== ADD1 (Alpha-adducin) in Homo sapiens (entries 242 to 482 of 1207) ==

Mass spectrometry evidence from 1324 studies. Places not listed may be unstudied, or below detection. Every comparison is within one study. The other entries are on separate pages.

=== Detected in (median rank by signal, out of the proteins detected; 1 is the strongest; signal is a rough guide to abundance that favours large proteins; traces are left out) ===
UT-7 cells  rank 1200 of 5900 (1 study)
HFFF-TERT fibroblasts  rank 1300 of 6900 (2 studies, 1200 to 1300)
occipital artery  rank 990 of 4200 (1 study)
differentiated SH-SY5Y cells  rank 560 of 1300 (1 study)
alveoli  rank 580 of 1400 (1 study)
Flp-In 293 cells  rank 1300 of 7700 (1 study)
paraganglioma  rank 900 of 3500 (1 study)
liver endothelial cells  rank 1400 of 8400 (1 study)
decidua  rank 670 of 1900 (1 study)
sonicate fluid  rank 670 of 1900 (2 studies, 650 to 690)
SH-SY5Y cells  rank 1300 of 7100 (16 studies, middle half 900 to 1600)
Ewing sarcoma xenograft tumors (Homo sapiens with Mus musculus)  rank 1200 of 5600 (1 study)
naive B cells  rank 900 of 3300 (2 studies, 880 to 920)
dermal lymphatic endothelial cells  rank 1100 of 4600 (1 study)
peripheral blood leukemia cells  rank 1200 of 5600 (3 studies, 1100 to 1200)
lens  rank 490 of 980 (1 study)
colon organoids  rank 920 of 3300 (3 studies, 750 to 980)
U251 cells  rank 1200 of 5400 (3 studies, 890 to 1200)
HK-2 cells (Homo sapiens with Severe acute respiratory syndrome coronavirus 2)  rank 1100 of 4300 (1 study)
muscle-tendon tissue  rank 880 of 3000 (1 study)
colorectal adenoma  rank 1200 of 5200 (2 studies, 1000 to 1300)
neural stem cell spheroids  rank 830 of 2600 (1 study)
ascending colon  rank 770 of 2300 (1 study)
WI-38 cells  rank 810 of 2500 (1 study)
inner foreskin  rank 390 of 580 (1 study)
bone marrow mesenchymal stem cells  rank 1200 of 5500 (2 studies, 730 to 1700)
leukocytes  rank 480 of 880 (1 study)
Hs 578T cells  rank 1200 of 5600 (2 studies, 710 to 1800)
OVCAR-8 cells  rank 1300 of 6000 (3 studies, 1200 to 2000)
pelvis  rank 1200 of 5400 (1 study)
HFF-1 cells  rank 1100 of 4700 (4 studies, 940 to 1700)
SET-2 cells  rank 1300 of 5900 (1 study)
RD cells  rank 1400 of 7700 (2 studies, 1100 to 1800)
femoral artery  rank 1000 of 3600 (1 study)
BJ-5ta cells  rank 1300 of 6400 (1 study)
jejunal enteroids  rank 1400 of 6700 (1 study)
foreskin fibroblasts  rank 910 of 3000 (3 studies, 620 to 1300)
bone marrow mesenchymal progenitor cells  rank 980 of 3500 (1 study)
pericytes  rank 1300 of 6500 (1 study)
pancreas  rank 990 of 3600 (6 studies, 600 to 1600)
KM12C cells  rank 1400 of 6800 (1 study)
MV4-11 cells  rank 1300 of 6300 (6 studies, 1000 to 2600)
appendix  rank 750 of 2000 (1 study)
mammary gland  rank 520 of 950 (1 study)
A673 cells  rank 1300 of 5900 (2 studies)
RT-112 cells  rank 850 of 2600 (1 study)
infrarenal aorta  rank 810 of 2300 (1 study)
chronic lymphocytic leukemia cells  rank 1000 of 3800 (3 studies, 610 to 1100)
endothelial colony forming cells  rank 1500 of 8300 (1 study)
myotubes  rank 1000 of 3700 (2 studies, 860 to 1200)
fibroblastic foci  rank 750 of 2000 (2 studies, 720 to 790)
OPM-2 cells  rank 1500 of 8100 (1 study)
bile duct  rank 1100 of 4600 (1 study)
head and neck squamous cell carcinoma tumor  rank 1600 of 9200 (1 study)
SK-MEL-28 cells  rank 1800 of 11000 (1 study)
esophagus  rank 990 of 3400 (5 studies, 890 to 1400)
SK-N-BE(2) cells  rank 1400 of 6600 (2 studies, 1100 to 1600)
SK-N-SH cells  rank 980 of 3300 (1 study)
mature scar  rank 640 of 1400 (1 study)
HFFF2 cells  rank 1400 of 6700 (1 study)
T-REx-293 cells  rank 1400 of 7100 (2 studies, 1400 to 1500)
MNT-1 cells  rank 1300 of 5800 (2 studies, 720 to 1900)
thyroid  rank 760 of 1900 (3 studies, 700 to 890)
TT cells  rank 1500 of 8100 (1 study)
amnion  rank 790 of 2100 (1 study)
lung microvascular endothelial cells  rank 1200 of 4600 (1 study)
duodenum  rank 630 of 1300 (2 studies, 430 to 830)
ALL-SIL cells  rank 990 of 3300 (1 study)
olfactory neuroepithelial cells  rank 930 of 2900 (1 study)
melanoma  rank 1500 of 7300 (3 studies, 1300 to 1700)
SW1463 cells  rank 1600 of 8600 (1 study)
tubulointerstitium  rank 620 of 1300 (1 study)
lymphoblastoid cells  rank 1000 of 3600 (2 studies, 870 to 1200)
HEK293 Flp-In cells  rank 1600 of 8400 (1 study)
neutrophils  rank 940 of 2900 (5 studies, 440 to 1300)
cancer-associated fibroblasts  rank 1400 of 6700 (2 studies)
sputum  rank 890 of 2600 (1 study)
iPSC-derived endothelial cells  rank 1400 of 6700 (1 study)
liver metastasis  rank 1500 of 7000 (1 study)
AsPC-1 cells  rank 1100 of 4000 (3 studies, 760 to 1200)
exocrine pancreas  rank 1400 of 5800 (2 studies, 1200 to 1500)
AC16 cells  rank 1400 of 6500 (2 studies, 1400 to 1500)
lung tumor  rank 1200 of 4700 (5 studies, 720 to 1600)
urothelial tumoroids  rank 1100 of 3800 (1 study)
hematopoietic stem cells  rank 1100 of 3500 (1 study)
thymus  rank 990 of 3100 (1 study)
HAP1 cells  rank 1500 of 7000 (11 studies, middle half 1200 to 1800)
lymphoma cell lines  rank 1700 of 9100 (1 study)
HFFF-TERT fibroblasts (Homo sapiens with Vaccinia virus)  rank 1500 of 6900 (2 studies)
CD34+ hematopoietic stem/progenitor cells  rank 1500 of 7000 (1 study)
breast lobules  rank 540 of 900 (1 study)
bone marrow stromal stem cells  rank 1100 of 3700 (1 study)
bone marrow plasma cells  rank 1200 of 4400 (2 studies)
terminal ileum  rank 710 of 1500 (1 study)
intervertebral disc (Homo sapiens with Mycobacterium tuberculosis)  rank 680 of 1400 (1 study)
NCI-H929 cells  rank 1700 of 8500 (1 study)
SGBS preadipocytes  rank 930 of 2600 (1 study)
T cells  rank 1100 of 3700 (7 studies, 720 to 1700)
Huh7 cells (Homo sapiens with Dengue virus)  rank 780 of 1800 (1 study)
low-density neutrophils  rank 1000 of 3200 (1 study)
AC16 cells (Homo sapiens with Severe acute respiratory syndrome coronavirus 2)  rank 1200 of 4400 (1 study)
SNU-423 cells  rank 1500 of 6600 (1 study)
epithelium overlying fibroblastic foci  rank 930 of 2500 (1 study)
SK-N-BE(2) cells (Homo sapiens with Human alphaherpesvirus 3)  rank 1400 of 5600 (1 study)
surgical drain fluid  rank 760 of 1700 (1 study)
colorectal tumor  rank 1200 of 4000 (5 studies, 820 to 1500)
HEK293T cells (Homo sapiens with Human immunodeficiency virus 2)  rank 550 of 890 (1 study)
pancreatic duct-like organoids  rank 1300 of 5200 (2 studies, 1200 to 1500)
CaOV3 cells  rank 1300 of 5000 (1 study)
nasal epithelium ALI culture  rank 1200 of 4300 (1 study)
VCaP cells  rank 1500 of 6300 (2 studies, 1200 to 1800)
HT-29 cells  rank 1600 of 7500 (5 studies, 1200 to 3600)
myocardium  rank 1000 of 2800 (1 study)
pancreatic ductal adenocarcinoma xenograft (Homo sapiens with Mus musculus)  rank 990 of 2800 (1 study)
SNU-475 cells  rank 600 of 1000 (1 study)
kidney tubular epithelial cells  rank 1800 of 9200 (1 study)
hTERT RPE-1 cells  rank 1600 of 7100 (3 studies, 1300 to 1700)
pericytes (Homo sapiens with Severe acute respiratory syndrome coronavirus 2)  rank 1500 of 6500 (1 study)
left ventricle  rank 1300 of 5000 (5 studies, 960 to 1900)
SaOS-2 cells  rank 1600 of 7000 (1 study)
endothelial cells  rank 1200 of 4300 (1 study)
DAOY cells  rank 1500 of 5900 (2 studies, 1300 to 1700)
Huh7 cells (Homo sapiens with Zika virus)  rank 810 of 1800 (1 study)
trigeminal ganglion  rank 910 of 2300 (1 study)
HEK293 cells  rank 1500 of 5900 (49 studies, middle half 1200 to 2000)
oral squamous cell carcinoma  rank 1300 of 4600 (1 study)
pericytes (Homo sapiens with Human immunodeficiency virus 1 with Severe acute respiratory syndrome coronavirus 2)  rank 1500 of 6500 (1 study)
pancreatic cancer cell lines  rank 1100 of 3500 (1 study)
SNU-387 cells  rank 1500 of 6300 (2 studies, 1400 to 1700)
heart left ventricle  rank 1300 of 4300 (4 studies, 1100 to 1500)
lung airway cells  rank 740 of 1500 (1 study)
HCCLM3 cells  rank 1500 of 5800 (1 study)
lung endothelial cells  rank 1800 of 8500 (1 study)
olfactory mucosa  rank 1100 of 3300 (1 study)
podocytes  rank 1000 of 2700 (2 studies, 860 to 1100)
A-498 cells  rank 1400 of 5300 (2 studies, 1100 to 1700)
MD55A3 cells  rank 1700 of 7700 (1 study)
KBM-7 cells  rank 1700 of 7500 (1 study)
KURAMOCHI cells  rank 1400 of 5100 (1 study)
SK-OV-3 cells  rank 1300 of 4400 (4 studies, 1000 to 2300)
HEK293T cells  rank 1400 of 5200 (47 studies, middle half 1200 to 1800)
NB4 cells  rank 1400 of 4900 (2 studies, 960 to 1800)
D283 Med cells  rank 1900 of 9600 (1 study)
Mono-Mac-6 cells  rank 1500 of 6000 (1 study)
HUVEC  rank 1700 of 7500 (4 studies, 1600 to 2000)
colorectal cancer organoids  rank 1600 of 6300 (2 studies, 1200 to 2000)
leukemic stem/progenitor cells  rank 1800 of 7800 (1 study)
adipose tissue mast cells  rank 1100 of 3000 (1 study)
luminal progenitor cells  rank 1500 of 5800 (1 study)
HBLAK cells  rank 970 of 2400 (1 study)
COR-L24 cells  rank 1800 of 8500 (1 study)
C-28/I2 cells  rank 1200 of 3800 (1 study)
KGN cells  rank 1300 of 4100 (3 studies, 950 to 1400)
K562 cells  rank 1500 of 5900 (23 studies, middle half 1300 to 1800)
CHME3 cells  rank 1200 of 3800 (1 study)
Huh1 cells  rank 1500 of 5900 (2 studies, 1100 to 1900)
trophectoderm-like cells  rank 1900 of 8600 (1 study)
LNCaP AI cells  rank 1600 of 6700 (1 study)
SK-N-SH cells (Homo sapiens with Severe acute respiratory syndrome coronavirus 2)  rank 1400 of 4600 (1 study)
LM2 cells  rank 1700 of 7400 (1 study)
B cells  rank 1100 of 2900 (3 studies, 730 to 2000)
NBL-S cells  rank 1300 of 3900 (1 study)
acute myeloid leukemia cells  rank 1300 of 4300 (1 study)
SU.86.86 cells  rank 1800 of 7900 (1 study)
nasal epithelium ALI culture (Homo sapiens with Severe acute respiratory syndrome coronavirus 2)  rank 1300 of 4300 (1 study)
EBC-1 cells  rank 1700 of 7100 (1 study)
HPAC cells  rank 1300 of 4300 (2 studies, 1300 to 1400)
Huh7 cells (Homo sapiens with Poliovirus)  rank 860 of 1800 (1 study)
HMC3 cells  rank 1800 of 8100 (2 studies, 1800 to 1900)
cervical squamous cell carcinoma cells  rank 1600 of 6300 (1 study)
cardiac microtissue  rank 1200 of 3300 (1 study)
A375R cells  rank 1500 of 5600 (1 study)
Jurkat cells  rank 1600 of 6300 (16 studies, middle half 1400 to 2100)
MOLT-16 cells  rank 1200 of 3400 (1 study)
A1847 cells  rank 1400 of 4400 (1 study)
DLD-1 cells  rank 1300 of 4200 (8 studies, middle half 1100 to 1400)
EA.hy926 cells  rank 1800 of 7900 (2 studies, 1700 to 2000)
EOL-1 cells  rank 1600 of 5900 (1 study)
IMR-90 cells  rank 1800 of 7500 (1 study)
PNT1A cells  rank 1500 of 5300 (1 study)
Mast97 cells  rank 1900 of 8700 (1 study)
drain fluid  rank 790 of 1500 (1 study)
H4 cells  rank 1500 of 5100 (1 study)
Calu-3 cells (Homo sapiens with Severe acute respiratory syndrome coronavirus 2)  rank 1800 of 7400 (4 studies, 1300 to 2700)
U-87 MG cells  rank 1800 of 7400 (3 studies, 1300 to 2300)
VL-17A cells  rank 1600 of 6100 (1 study)
lung alveoli  rank 860 of 1700 (1 study)
HK-2 cells  rank 1400 of 4600 (2 studies, 1200 to 1700)
glioma stem cells  rank 1800 of 7000 (3 studies, 540 to 1900)
BE(2)-C cells  rank 1500 of 5400 (2 studies, 1200 to 1900)
nasal mucosa  rank 1300 of 4000 (1 study)
H460 cells  rank 1400 of 4800 (2 studies, 1100 to 1800)
proximal colon  rank 830 of 1600 (1 study)
SK-N-SH cells (Homo sapiens with Japanese encephalitis virus)  rank 1200 of 3200 (1 study)
MCF7 and T47D cells  rank 1800 of 7400 (1 study)
Burkitt lymphoma tumor  rank 1500 of 4900 (1 study)
granulosa cells  rank 1300 of 4000 (4 studies, 1100 to 2200)
A549-hACE2 cells  rank 1700 of 6700 (1 study)
glioblastoma stem cells  rank 1100 of 2900 (2 studies, 1100 to 1200)
seminal vesicle  rank 900 of 1800 (1 study)
SKOV3-IP1 cells  rank 1700 of 6300 (1 study)
Huh-7 Lunet cells  rank 1100 of 2700 (1 study)
KM12SM cells  rank 1700 of 6700 (1 study)
SCC13 cells  rank 1400 of 4400 (1 study)
KARPAS-45 cells  rank 1200 of 3400 (1 study)
brain endothelial cells  rank 2000 of 8500 (1 study)
subcutaneous adipose tissue  rank 1200 of 3100 (4 studies, 640 to 1500)
distal colon  rank 850 of 1600 (1 study)
skin mast cells  rank 1200 of 2900 (1 study)
293T cells  rank 1600 of 5400 (2 studies, 1100 to 2000)
kidney endothelial cells  rank 2000 of 8500 (1 study)
cholangiocytes  rank 1900 of 7500 (1 study)
imBMEP-A cells  rank 1300 of 3500 (1 study)
EGI-1 cells  rank 1600 of 5800 (1 study)
MAST109 cells  rank 2000 of 8700 (1 study)
pleura  rank 1600 of 5500 (1 study)
iPSC-derived cardiomyocyte differentiation culture  rank 1400 of 4400 (1 study)
pancreatic islets  rank 1500 of 4700 (3 studies, 1200 to 2000)
lymph node  rank 980 of 2000 (1 study)
QBI-293 cells  rank 1800 of 7000 (1 study)
HCT-15 cells  rank 1700 of 5900 (2 studies, 1500 to 1900)
ovarian carcinoma  rank 1500 of 4400 (1 study)
MRC-5 cells  rank 1500 of 4700 (2 studies, 620 to 2400)
A549-hACE2 cells (Homo sapiens with Severe acute respiratory syndrome coronavirus 2)  rank 1800 of 6700 (1 study)
SKM-1 cells  rank 1700 of 6000 (1 study)
dermal interstitial fluid  rank 790 of 1300 (1 study)
aortic endothelial cells  rank 1700 of 6100 (2 studies, 1600 to 1900)
HFF-1 cells (Homo sapiens with Human betaherpesvirus 5)  rank 1600 of 5100 (1 study)
MM6 cells  rank 1700 of 5900 (1 study)
K029A cells  rank 1800 of 6600 (1 study)
BxPC-3 cells  rank 1300 of 3400 (2 studies)
brain microvascular endothelial cells  rank 1600 of 4900 (5 studies, 1400 to 2300)
teratoma  rank 1300 of 3400 (1 study)
A549 cells (Homo sapiens with Human adenovirus C serotype 5)  rank 1700 of 5600 (1 study)
iPSC-derived myoblasts  rank 1700 of 5700 (1 study)
bone marrow  rank 1400 of 3800 (2 studies, 1300 to 1500)
1411H cells  rank 1000 of 2100 (1 study)
Calu-3 cells  rank 2000 of 7400 (2 studies, 1200 to 2700)
MM.1S cells  rank 1700 of 5600 (8 studies, middle half 1500 to 2000)
mobilized peripheral blood CD34+ cells  rank 2100 of 8300 (1 study)
LOUCY cells  rank 1400 of 3600 (1 study)